# Saccharomyces cerevisiae AIM21, Altered inheritance of mitochondria protein 21

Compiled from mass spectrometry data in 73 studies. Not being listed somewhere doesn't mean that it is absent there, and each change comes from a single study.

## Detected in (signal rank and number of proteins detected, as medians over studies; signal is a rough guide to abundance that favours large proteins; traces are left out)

colonies  rank 770 of 2500 (1 study)
cultured cells  rank 1300 of 3400 (62 studies, middle half 1100 to 1700)

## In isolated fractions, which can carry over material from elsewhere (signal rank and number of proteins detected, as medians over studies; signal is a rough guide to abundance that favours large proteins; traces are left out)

cultured cells, ER membranes, Rtn1 immunoisolation  rank 230 of 1600 (1 study)
cultured cells, crude membranes  rank 690 of 3500 (1 study)

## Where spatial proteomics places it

actin-associated  yeast cells
actin cytoskeleton  yeast cells

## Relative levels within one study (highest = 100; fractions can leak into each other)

fractions of cultured cells: ER membranes, Rtn1 immunoisolation 100, crude membranes 22, whole 17, carbonate-washed membranes 5
fractions of cultured cells: 50 kDa filter retentate 100, 30 kDa filter retentate 52, 100 kDa filter retentate 41

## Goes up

prior heat shock vs no heat shock, 1 h glucose starvation, in haploid Saccharomyces cerevisiae cells grown in SCD medium: 1.5× (n=4)

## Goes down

replicatively aged vs young cells, both under caloric restriction, in whole-cell extracts of Saccharomyces cerevisiae cells sorted by replicative age: 25× (n=3)

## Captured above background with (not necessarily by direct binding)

eGFP-Atg8 pull-down vs untagged control, in anti-GFP pull-downs from rapamycin-treated Saccharomyces cerevisiae cells: 370× (n=4)
Pex3-TurboID pull-down vs control without TurboID, both with 100 µM biotin for 3 h, in streptavidin pull-downs from Saccharomyces cerevisiae cells overexpressing Pex3 under the TEF1 promoter, grown in YPAD with biotin: quantified only in Pex3-TurboID (n=3)
Tpk1-TurboID pull-down vs wild type without TurboID, in streptavidin pull-downs from Saccharomyces cerevisiae cells: 16× (n=2)
Tpk2-TurboID pull-down vs wild type without TurboID, in streptavidin pull-downs from Saccharomyces cerevisiae cells: 28× (n=2)
Tpk3-TurboID pull-down vs wild type without TurboID, in streptavidin pull-downs from Saccharomyces cerevisiae cells: 34× (n=2)
DestniID-Odc1 proximity labeling vs empty-vector control, in streptavidin pull-downs of desthiobiotin-labeled proteins from Saccharomyces cerevisiae cells: 10× (n=3)

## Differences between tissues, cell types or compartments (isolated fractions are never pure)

Elo3-isolated ER membranes vs whole cell lysate, in Saccharomyces cerevisiae cells expressing Elo3 bait grown in SCD complete medium: 1.7× lower (n=3)
Rtn1-isolated ER membranes vs whole cell lysate, in Saccharomyces cerevisiae cells expressing Rtn1 bait grown in SCD complete medium: 3.3× lower (n=3)

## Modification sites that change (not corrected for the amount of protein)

S104 phosphorylation (P40563): nitrogen starvation vs exponential growth, wild type, in Saccharomyces cerevisiae wild-type cells grown in synthetic dextrose complete medium: 1.7× higher (n=6)
S119 phosphorylation (P40563): nitrogen starvation vs exponential growth, wild type, in Saccharomyces cerevisiae wild-type cells grown in synthetic dextrose complete medium: 1.5× higher (n=6)
S119 phosphorylation (P40563): starvation vs exponential growth, in Saccharomyces cerevisiae BY4741 cells: 4.9× higher (n=2)
S14 phosphorylation (P40563): nitrogen starvation vs exponential growth, wild type, in Saccharomyces cerevisiae wild-type cells grown in synthetic dextrose complete medium: 2.2× higher (n=6)
S140 phosphorylation (P40563): starvation vs exponential growth, in Saccharomyces cerevisiae BY4741 cells: 3.5× lower (n=2)
S167 phosphorylation (P40563): rim15 deletion vs wild type, both treated with rapamycin for 1 h, in Saccharomyces cerevisiae cells grown in synthetic dextrose complete medium: 2.4× higher (n=3)
S167 phosphorylation (P40563): 8 days of starvation vs exponential growth, both untreated, in Saccharomyces cerevisiae cells grown in SD medium: 2.3× higher (n=3)
S167 phosphorylation (P40563): heat shock vs exponential growth, both untreated, in Saccharomyces cerevisiae cells grown in SD medium: 2.1× higher (n=3)
S183 phosphorylation (P40563): 8 days of starvation vs exponential growth, both untreated, in Saccharomyces cerevisiae cells grown in SD medium: 1.9× higher (n=3)
S185 phosphorylation (P40563): 8 days of starvation vs exponential growth, both untreated, in Saccharomyces cerevisiae cells grown in SD medium: quantified only in day 8 untreated (n=3)
S185 phosphorylation (P40563): starvation vs exponential growth, in Saccharomyces cerevisiae BY4741 cells: 5.4× higher (n=2)
S206 phosphorylation (P40563): 80 min (anaphase I) vs 50 min (metaphase I) after prophase I release, in meiotic Saccharomyces cerevisiae SK1 GAL-NDT80 GAL4.ER cells synchronised by prophase I arrest and release: 2.5× higher (n=2)
S206 phosphorylation (P40563): 8 days of starvation vs exponential growth, both untreated, in Saccharomyces cerevisiae cells grown in SD medium: quantified only in day 8 untreated (n=3)
S206 phosphorylation (P40563): starvation vs exponential growth, in Saccharomyces cerevisiae BY4741 cells: 11× higher (n=2)
S256 phosphorylation (P40563): nocodazole mitotic arrest (90 min) vs early S-phase (30 min) after release from G1, in W303 Saccharomyces cerevisiae cells synchronized in G1 with alpha factor and released: 1.5× lower (n=3)
S256 phosphorylation (P40563): nitrogen starvation vs exponential growth, wild type, in Saccharomyces cerevisiae wild-type cells grown in synthetic dextrose complete medium: 6.4× higher (n=6)
S256 phosphorylation (P40563): starvation vs exponential growth, in Saccharomyces cerevisiae BY4741 cells: 13× higher (n=2)
S257 phosphorylation (P40563): nocodazole mitotic arrest (90 min) vs early S-phase (30 min) after release from G1, in W303 Saccharomyces cerevisiae cells synchronized in G1 with alpha factor and released: 1.4× lower (n=3)
S257 phosphorylation (P40563): 8 days of starvation vs exponential growth, both untreated, in Saccharomyces cerevisiae cells grown in SD medium: 20× higher (n=3)
S257 phosphorylation (P40563): heat shock vs exponential growth, both untreated, in Saccharomyces cerevisiae cells grown in SD medium: 6.4× higher (n=3)
S257 phosphorylation (P40563): starvation vs exponential growth, in Saccharomyces cerevisiae BY4741 cells: 24× higher (n=2)
S281 phosphorylation (P40563): PKA inhibitor vs untreated, in exponential growth, in Saccharomyces cerevisiae cells grown in SD medium: 6.1× higher (n=3)
S281 phosphorylation (P40563): 8 days of starvation vs exponential growth, both untreated, in Saccharomyces cerevisiae cells grown in SD medium: 20× higher (n=3)
S281 phosphorylation (P40563): heat shock vs exponential growth, both untreated, in Saccharomyces cerevisiae cells grown in SD medium: 10× higher (n=3)
S281 phosphorylation (P40563): starvation vs exponential growth, in Saccharomyces cerevisiae BY4741 cells: 6.7× higher (n=2)
S284 phosphorylation (P40563): 8 days of starvation vs exponential growth, both untreated, in Saccharomyces cerevisiae cells grown in SD medium: 5× higher (n=3)
S284 phosphorylation (P40563): heat shock vs exponential growth, both untreated, in Saccharomyces cerevisiae cells grown in SD medium: 3× higher (n=3)
S284 phosphorylation (P40563): starvation vs exponential growth, in Saccharomyces cerevisiae BY4741 cells: 2.1× higher (n=2)
S36 phosphorylation (P40563): rapamycin for 1 h vs untreated, in npr1 deletion cells, in Saccharomyces cerevisiae cells grown in synthetic dextrose complete medium: 2× higher (n=3)
S36 phosphorylation (P40563): 8 days of starvation vs exponential growth, both untreated, in Saccharomyces cerevisiae cells grown in SD medium: 16× higher (n=3)
S36 phosphorylation (P40563): starvation vs exponential growth, in Saccharomyces cerevisiae BY4741 cells: 9.6× higher (n=2)
S476 phosphorylation (P40563): starvation vs exponential growth, in Saccharomyces cerevisiae BY4741 cells: 1.9× higher (n=2)
S477 phosphorylation (P40563): nocodazole mitotic arrest (90 min) vs early S-phase (30 min) after release from G1, in W303 Saccharomyces cerevisiae cells synchronized in G1 with alpha factor and released: 1.3× lower (n=3)
S61 phosphorylation (P40563): 8 days of starvation vs exponential growth, both untreated, in Saccharomyces cerevisiae cells grown in SD medium: quantified only in day 8 untreated (n=3)
S620 phosphorylation (P40563): 8 days of starvation vs exponential growth, both untreated, in Saccharomyces cerevisiae cells grown in SD medium: 4.7× higher (n=3)
S620 phosphorylation (P40563): starvation vs exponential growth, in Saccharomyces cerevisiae BY4741 cells: 5.7× higher (n=2)
S623 phosphorylation (P40563): 8 days of starvation vs exponential growth, both untreated, in Saccharomyces cerevisiae cells grown in SD medium: 3.6× higher (n=3)
S623 phosphorylation (P40563): starvation vs exponential growth, in Saccharomyces cerevisiae BY4741 cells: 5.2× higher (n=2)
S625 phosphorylation (P40563): rim15 deletion vs wild type, both treated with rapamycin for 1 h, in Saccharomyces cerevisiae cells grown in synthetic dextrose complete medium: 2.9× higher (n=3)
S625 phosphorylation (P40563): 8 days of starvation vs exponential growth, both untreated, in Saccharomyces cerevisiae cells grown in SD medium: 3.5× higher (n=3)
S627 phosphorylation (P40563): 8 days of starvation vs exponential growth, both untreated, in Saccharomyces cerevisiae cells grown in SD medium: quantified only in day 8 untreated (n=3)
S667 phosphorylation (P40563): starvation vs exponential growth, in Saccharomyces cerevisiae BY4741 cells: 2.6× lower (n=2)
S675 phosphorylation (P40563): starvation vs exponential growth, in Saccharomyces cerevisiae BY4741 cells: 2× lower (n=2)
S678 phosphorylation (P40563): starvation vs exponential growth, in Saccharomyces cerevisiae BY4741 cells: 3.3× lower (n=2)
T18 phosphorylation (P40563): 8 days of starvation vs exponential growth, both untreated, in Saccharomyces cerevisiae cells grown in SD medium: quantified only in day 8 untreated (n=3)
T18 phosphorylation (P40563): starvation vs exponential growth, in Saccharomyces cerevisiae BY4741 cells: 20× higher (n=2)
T40 phosphorylation (P40563): rapamycin for 1 h vs untreated, in npr1 deletion cells, in Saccharomyces cerevisiae cells grown in synthetic dextrose complete medium: 1.7× higher (n=3)
T40 phosphorylation (P40563): 8 days of starvation vs exponential growth, both untreated, in Saccharomyces cerevisiae cells grown in SD medium: quantified only in day 8 untreated (n=3)
T552 phosphorylation (P40563): 8 days of starvation vs exponential growth, both untreated, in Saccharomyces cerevisiae cells grown in SD medium: quantified only in day 8 untreated (n=3)
T84 phosphorylation (P40563): rapamycin for 1 h vs untreated, in npr1 deletion cells, in Saccharomyces cerevisiae cells grown in synthetic dextrose complete medium: 1.7× higher (n=3)
T84 phosphorylation (P40563): starvation vs exponential growth, in Saccharomyces cerevisiae BY4741 cells: 7.4× lower (n=2)
T85 phosphorylation (P40563): rapamycin for 1 h vs untreated, in npr1 deletion cells, in Saccharomyces cerevisiae cells grown in synthetic dextrose complete medium: 1.6× higher (n=3)
T85 phosphorylation (P40563): nitrogen starvation vs exponential growth, wild type, in Saccharomyces cerevisiae wild-type cells grown in synthetic dextrose complete medium: 1.6× higher (n=6)